# PSME1 Proteasome activator subunit 1 in Canis lupus

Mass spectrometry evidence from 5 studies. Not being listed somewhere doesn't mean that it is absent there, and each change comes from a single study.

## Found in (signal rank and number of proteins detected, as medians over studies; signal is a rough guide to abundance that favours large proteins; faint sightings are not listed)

- mammary tumor: #480 of 2000 (1 study)
- endothelial colony-forming cells: #950 of 7200 (1 study)
- MDCK cells (Canis lupus familiaris with Influenza A virus): #540 of 1300 (1 study)
- SI-6 cells (Canis lupus familiaris with Influenza A virus): #570 of 1300 (1 study)

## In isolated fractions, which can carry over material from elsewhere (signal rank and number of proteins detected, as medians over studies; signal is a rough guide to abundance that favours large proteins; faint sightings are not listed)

- jejunum, mucus: #240 of 3500 (1 study)
- duodenum, mucus: #290 of 3300 (1 study)
- proximal colon, mucus: #380 of 3200 (1 study)
- distal colon, mucus: #420 of 3600 (1 study)
- ileum, mucus: #400 of 3100 (1 study)

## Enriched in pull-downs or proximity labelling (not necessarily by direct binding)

- Pals1-APEX2-EGFP with H2O2 (0 min) vs no-peroxide control, in streptavidin pull-downs of APEX2 proximity-labelled proteins from MDCK-II cells: 6.3-fold (n=3)